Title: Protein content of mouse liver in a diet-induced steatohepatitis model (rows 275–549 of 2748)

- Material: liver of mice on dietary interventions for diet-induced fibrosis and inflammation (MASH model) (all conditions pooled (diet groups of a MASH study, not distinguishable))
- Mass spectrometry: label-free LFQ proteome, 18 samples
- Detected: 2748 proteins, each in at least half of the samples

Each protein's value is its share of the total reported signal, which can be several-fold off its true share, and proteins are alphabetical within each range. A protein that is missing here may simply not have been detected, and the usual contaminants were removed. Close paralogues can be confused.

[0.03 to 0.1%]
- Alpha-aminoadipic semialdehyde synthase, mitochondrial (Aass)
- ATP-citrate synthase (Acly)
- Acyl-coenzyme A thioesterase 13 (Acot13)
- Acyl-coenzyme A synthetase ACSM5, mitochondrial (Acsm5)
- Acetyl-coenzyme A synthetase, cytoplasmic (Acss2)
- Alpha-actinin-4 (Actn4)
- N-acyl-aromatic-L-amino acid amidohydrolase (carboxylate-forming) (Acy3)
- Alanine--glyoxylate aminotransferase 2, mitochondrial (Agxt2)
- Aldo-keto reductase a (Akr1c12)
- Aldo-keto reductase family 1 member C13 (Akr1c13)
- Aldo-keto reductase family 1 member D1 (Akr1d1)
- Aflatoxin B1 aldehyde reductase member 2 (Akr7a2)
- Delta-aminolevulinic acid dehydratase (Alad)
- Aldehyde dehydrogenase X, mitochondrial (Aldh1b1)
- Fructose-bisphosphate aldolase A (Aldoa)
- Annexin A2 (Anxa2)
- Annexin A6 (Anxa6)
- Aldehyde oxidase 3 (Aox3)
- ADP-ribosylation factor 1 (Arf1/Arf3)
- Rho GDP-dissociation inhibitor 1 (Arhgdia)
- Actin-related protein 2/3 complex subunit 1B (Arpc1b)
- ATP synthase peripheral stalk subunit OSCP, mitochondrial (Atp5po)
- B-cell receptor-associated protein 31 (Bcap31)
- Serine hydrolase BPHL (Bphl)
- Basigin (Bsg)
- Complement component 1 Q subcomponent-binding protein, mitochondrial (C1qbp)
- Carbonic anhydrase 2 (Ca2)
- Calnexin (Canx)
- T-complex protein 1 subunit beta (Cct2)
- T-complex protein 1 subunit gamma (Cct3)
- Liver carboxylesterase 1 (Ces1)
- Pyrethroid hydrolase Ces2e (Ces2e)
- Carboxylesterase 3B (Ces3b)
- CDGSH iron-sulfur domain-containing protein 1 (Cisd1)
- Clathrin heavy chain 1 (Cltc)
- Carboxymethylenebutenolidase homolog (Cmbl)
- UMP-CMP kinase (Cmpk1)
- Cytosolic non-specific dipeptidase (Cndp2)
- Cytochrome c oxidase subunit 5B, mitochondrial (Cox5b)
- Cytochrome c oxidase subunit 6B1 (Cox6b1)
- Cytochrome c oxidase subunit 6C (Cox6c)
- Cytochrome c oxidase subunit 7A2, mitochondrial (Cox7a2)
- Carnitine O-palmitoyltransferase 1, liver isoform (Cpt1a)
- Carnitine O-palmitoyltransferase 2, mitochondrial (Cpt2)
- Quinone oxidoreductase (Cryz)
- Cathepsin B (Ctsb)
- Cytochrome P450 1A2 (Cyp1a2)
- Sterol 26-hydroxylase, mitochondrial (Cyp27a1)
- Cytochrome P450 2A12 (Cyp2a12)
- Cytochrome P450 2C44 (Cyp2c23)
- Cytochrome P450 2C29 (Cyp2c29)
- Cytochrome P450 2C50 (Cyp2c50)
- Cytochrome P450 4A12A (Cyp4a12a)
- Lipoamide acyltransferase component of branched-chain alpha-keto acid dehydrogenase complex, mitochondrial (Dbt)
- N(G),N(G)-dimethylarginine dimethylaminohydrolase 1 (Ddah1)
- Dolichyl-diphosphooligosaccharide--protein glycosyltransferase 48 kDa subunit (Ddost)
- ATP-dependent RNA helicase DDX1 (Ddx1)
- Peroxisomal 2,4-dienoyl-CoA reductase [(3E)-enoyl-CoA-producing] (Decr2)
- Dehydrogenase/reductase SDR family member 1 (Dhrs1)
- Dihydrolipoyl dehydrogenase, mitochondrial (Dld)
- Dihydrolipoyllysine-residue succinyltransferase component of 2-oxoglutarate dehydrogenase complex, mitochondrial (Dlst)
- Dystrophin (Dmd)
- Dynein axonemal heavy chain 8 (Dnah8)
- Dihydropyrimidinase (Dpys)
- Destrin (Dstn)
- Delta(3,5)-Delta(2,4)-dienoyl-CoA isomerase, mitochondrial (Ech1)
- Enoyl-CoA hydratase domain-containing protein 3, mitochondrial (Echdc3)
- Elongation factor 1-beta (Eef1b)
- Elongation factor 1-gamma (Eef1g)
- Eukaryotic translation initiation factor 3 subunit F (Eif3f)
- Eukaryotic initiation factor 4A-I (Eif4a1)
- Ectonucleoside triphosphate diphosphohydrolase 5 (Entpd5)
- Fatty acid-binding protein, intestinal (Fabp2)
- Fatty acid-binding protein, adipocyte (Fabp4)
- Fatty acid-binding protein 5 (Fabp5)
- Farnesyl pyrophosphate synthase (Fdps)
- Fibrinogen alpha chain (Fga)
- Fibrinogen gamma chain (Fgg)
- Fumarate hydratase, mitochondrial (Fh)
- Peptidyl-prolyl cis-trans isomerase FKBP2 (Fkbp2)
- Flavin-containing monooxygenase 1 (Fmo1)
- Ferritin heavy chain (Fth1)
- Glutamine amidotransferase-like class 1 domain-containing protein 3, mitochondrial (Gatd3)
- 1,4-alpha-glucan-branching enzyme (Gbe1)
- Vitamin D-binding protein (Gc)
- Glutamate--cysteine ligase catalytic subunit (Gclc)
- Rab GDP dissociation inhibitor beta (Gdi2)
- Glycerol kinase (Gk)
- Glycine N-acyltransferase (Glyat)
- Glycerate kinase (Glyctk)
- Glycine N-acyltransferase-like protein (Gm4952)
- Alanine aminotransferase 1 (Gpt)
- Glutathione S-transferase A1 (Gsta1)
- Glutathione S-transferase A4 (Gsta4)
- Glutathione S-transferase Mu 2 (Gstm2)
- Glutathione S-transferase theta-1 (Gstt1)
- Glycogen [starch] synthase, liver (Gys2)
- Histone H3.3 (H3-3a/H3c2/H3c1/…)
- Hydroxyacylglutathione hydrolase, mitochondrial (Hagh)
- Heme-binding protein 1 (Hebp1)
- 3-hydroxyisobutyrate dehydrogenase, mitochondrial (Hibadh)
- Adenosine 5'-monophosphoramidase HINT2 (Hint2)
- High mobility group protein B1 (Hmgb1)
- Hydroxymethylglutaryl-CoA lyase, mitochondrial (Hmgcl)
- Heterogeneous nuclear ribonucleoprotein K (Hnrnpk)
- Haptoglobin (Hp)
- Hemopexin (Hpx)
- 11-beta-hydroxysteroid dehydrogenase 1 (Hsd11b1)
- Estradiol 17-beta-dehydrogenase 11 (Hsd17b11)
- Very-long-chain 3-oxoacyl-CoA reductase (Hsd17b12)
- Heat shock protein HSP 90-alpha (Hsp90aa1)
- Hypoxia up-regulated protein 1 (Hyou1)
- Immunoglobulin heavy constant gamma 2B (Ighg2b)
- Kappa light chain (Igkc)
- Interferon-inducible GTPase 1 (Iigp1)
- Isovaleryl-CoA dehydrogenase, mitochondrial (Ivd)
- Kynurenine 3-monooxygenase (Kmo)
- Kynurenine--oxoglutarate transaminase 3 (Kyat3)
- Kynureninase (Kynu)
- Endoribonuclease LACTB2 (Lactb2)
- Probable D-lactate dehydrogenase, mitochondrial (Ldhd)
- Galectin-1 (Lgals1)
- Protein ERGIC-53 (Lman1)
- Leucine-rich repeat-containing protein 59 (Lrrc59)
- Amine oxidase [flavin-containing] B (Maob)
- NADP-dependent malic enzyme (Me1)
- Methyltransferase-like 26 (Mettl26)
- Mitochondrial pyruvate carrier 2 (Mpc2)
- 3-mercaptopyruvate sulfurtransferase (Mpst)
- Mitochondrial amidoxime-reducing component 1 (Mtarc1)
- Mitochondrial amidoxime reducing component 2 (Mtarc2)
- Mitochondrial carrier homolog 2 (Mtch2)
- C-1-tetrahydrofolate synthase, cytoplasmic (Mthfd1)
- Microsomal triglyceride transfer protein large subunit (Mttp)
- Major urinary protein 5 (Mup8)
- Myosin-9 (Myh9)
- Myl6 protein (Myl6)
- N-acetyltransferase family 8 member 2 (Nat8f2)
- NADH dehydrogenase [ubiquinone] iron-sulfur protein 6, mitochondrial (Ndufs6)
- NADH dehydrogenase [ubiquinone] flavoprotein 2, mitochondrial (Ndufv2)
- Omega-amidase NIT2 (Nit2)
- Nucleophosmin (Npm1)
- Ribosyldihydronicotinamide dehydrogenase [quinone] (Nqo2)
- Diphosphoinositol polyphosphate phosphohydrolase 1 (Nudt3)
- Peroxisomal coenzyme A diphosphatase NUDT7 (Nudt7)
- 2-oxoglutarate dehydrogenase complex component E1 (Ogdh)
- Polyadenylate-binding protein 1 (Pabpc1)
- Phenazine biosynthesis-like domain-containing protein 2 (Pbld2)
- Pterin-4-alpha-carbinolamine dehydratase (Pcbd1)
- Propionyl-CoA carboxylase alpha chain, mitochondrial (Pcca)
- Phosphoenolpyruvate carboxykinase, cytosolic [GTP] (Pck1)
- Pyruvate dehydrogenase E1 component subunit beta, mitochondrial (Pdhb)
- Protein disulfide-isomerase A4 (Pdia4)
- Peroxisomal trans-2-enoyl-CoA reductase (Pecr)
- 6-phosphogluconate dehydrogenase, decarboxylating (Pgd)
- Prohibitin 1 (Phb1)
- Prohibitin-2 (Phb2)
- Peroxisomal sarcosine oxidase (Pipox)
- Purine nucleoside phosphorylase (Pnp)
- Serum paraoxonase/arylesterase 1 (Pon1)
- NADPH--cytochrome P450 reductase (Por)
- Ribose-phosphate pyrophosphokinase 1 (Prps1)
- Proteasome subunit alpha type-6 (Psma6)
- Proteasome subunit alpha type-7 (Psma7)
- Proteasome subunit beta type-1 (Psmb1)
- Prostaglandin E synthase 3 (Ptges3)
- Focal adhesion kinase 1 (Ptk2)
- Prothymosin alpha (Ptma)
- Ptms protein (Ptms)
- Pregnancy zone protein (Pzp)
- Ester hydrolase C11orf54 homolog (Q91V76)
- Nicotinate-nucleotide pyrophosphorylase [carboxylating] (Qprt)
- small monomeric GTPase (Rab1a)
- Small ribosomal subunit protein RACK1 (Rack1)
- GTP-binding nuclear protein Ran (Ran/Rasl2-9)
- RDH16 family member 1 (Rdh16f1)
- Radixin (Rdx)
- Ribonuclease inhibitor (Rnh1)
- Large ribosomal subunit protein uL16 (Rpl10/Rpl10l)
- Large ribosomal subunit protein uL5 (Rpl11)
- Large ribosomal subunit protein eL13 (Rpl13)
- Large ribosomal subunit protein uL13 (Rpl13a)
- Large ribosomal subunit protein eL14 (Rpl14)
- Large ribosomal subunit protein eL15 (Rpl15)
- Large ribosomal subunit protein eL18 (Rpl18)
- Large ribosomal subunit protein eL19 (Rpl19)
- Large ribosomal subunit protein eL22 (Rpl22)
- Large ribosomal subunit protein uL14 (Rpl23)
- Large ribosomal subunit protein uL23 (Rpl23a)
- Large ribosomal subunit protein eL24 (Rpl24)
- Large ribosomal subunit protein uL24 (Rpl26)
- Large ribosomal subunit protein eL27 (Rpl27)
- Large ribosomal subunit protein eL28 (Rpl28)
- Large ribosomal subunit protein uL3 (Rpl3)
- Large ribosomal subunit protein eL31 (Rpl31)
- Large ribosomal subunit protein eL32 (Rpl32)
- Large ribosomal subunit protein eL34 (Rpl34)
- Large ribosomal subunit protein uL29 (Rpl35)
- Large ribosomal subunit protein uL4 (Rpl4)
- Large ribosomal subunit protein uL18 (Rpl5)
- Large ribosomal subunit protein eL6 (Rpl6)
- Large ribosomal subunit protein eL8 (Rpl7a)
- Large ribosomal subunit protein uL2 (Rpl8)
- Large ribosomal subunit protein uL6 (Rpl9)
- Large ribosomal subunit protein uL10 (Rplp0)
- Large ribosomal subunit protein P1 (Rplp1)
- Dolichyl-diphosphooligosaccharide--protein glycosyltransferase subunit 1 (Rpn1)
- Dolichyl-diphosphooligosaccharide--protein glycosyltransferase subunit 2 (Rpn2)
- Small ribosomal subunit protein uS17 (Rps11)
- Small ribosomal subunit protein uS15 (Rps13)
- Small ribosomal subunit protein uS8 (Rps15a)
- Small ribosomal subunit protein uS9 (Rps16)
- Small ribosomal subunit protein eS19 (Rps19)
- Small ribosomal subunit protein uS5 (Rps2)
- Small ribosomal subunit protein eS21 (Rps21)
- Small ribosomal subunit protein eS24 (Rps24)
- Small ribosomal subunit protein eS25 (Rps25)
- Small ribosomal subunit protein eS26 (Rps26)
- Small ribosomal subunit protein eS28 (Rps28)
- Small ribosomal subunit protein uS7 (Rps5)
- Small ribosomal subunit protein eS6 (Rps6)
- Small ribosomal subunit protein uS4 (Rps9)
- Small COPII coat GTPase SAR1B (Sar1b)
- Acyl-CoA desaturase 1 (Scd1/Scd3/Scd2/…)
- Succinate dehydrogenase [ubiquinone] iron-sulfur subunit, mitochondrial (Sdhb)
- L-serine dehydratase/L-threonine deaminase (Sds)
- Methanethiol oxidase (Selenbp1)
- Selenide, water dikinase 2 (Sephs2)
- Alpha-1-antitrypsin 1-4 (Serpina1d)
- Antithrombin-III (Serpinc1)
- Protein SET (Set)
- Serine hydroxymethyltransferase, cytosolic (Shmt1)
- Serine hydroxymethyltransferase, mitochondrial (Shmt2)
- Mitochondrial dicarboxylate carrier (Slc25a10)
- Electrogenic aspartate/glutamate antiporter SLC25A13, mitochondrial (Slc25a13)
- Mitochondrial carnitine/acylcarnitine carrier protein (Slc25a20)
- Solute carrier family 25 member 3 (Slc25a3)
- Long-chain fatty acid transport protein 5 (Slc27a5)
- Staphylococcal nuclease domain-containing protein 1 (Snd1)
- Sepiapterin reductase (Spr)
- Succinate--CoA ligase [GDP-forming] subunit beta, mitochondrial (Suclg2)
- Sulfotransferase (Sult1a1)
- Sulfotransferase 2A8 (Sult2a8)
- Sulfite oxidase, mitochondrial (Suox)
- Transaldolase (Taldo1)
- Mitochondrial import inner membrane translocase subunit Tim13 (Timm13)
- Transmembrane protein 205 (Tmem205)
- AAM-B protein (Tmt1a)
- Translationally-controlled tumor protein (Tpt1)
- Transthyretin (Ttr)
- Tubulin beta-2A chain (Tubb2a)
- Elongation factor Tu, mitochondrial (Tufm)
- Thioredoxin domain-containing protein 5 (Txndc5)
- Ubiquitin-like modifier-activating enzyme 1 (Uba1)
- Ubiquitin-conjugating enzyme E2 L3 (Ube2l3)
- UDP-glucose 6-dehydrogenase (Ugdh)
- UDP-glucuronosyltransferase 2A3 (Ugt2a3)
- UDP-glucuronosyltransferase (Ugt2b1)
- UDP-glucuronosyltransferase (Ugt2b34)
- UDP-glucuronosyltransferase (Ugt2b36)
- UDP-glucuronosyltransferase 3A2 (Ugt3a2)
- Cytochrome b-c1 complex subunit 7 (Uqcrb)
- Cytochrome b-c1 complex subunit 2, mitochondrial (Uqcrc2)
- Cytochrome b-c1 complex subunit Rieske, mitochondrial (Uqcrfs1)
- 5-hydroxyisourate hydrolase (Urah)
- Glutamine synthetase (V9GZG5)
- Non-selective voltage-gated ion channel VDAC1 (Vdac1)
- Vimentin (Vim)
- Vacuolar protein sorting 13D (Vps13d)
- WD repeat-containing protein 1 (Wdr1)
- Xanthine dehydrogenase/oxidase (Xdh)
- Tyrosine--tRNA ligase, cytoplasmic (Yars1)
- 14-3-3 protein beta/alpha (Ywhab)
- 14-3-3 protein gamma (Ywhag)
- 14-3-3 protein zeta/delta (Ywhaz)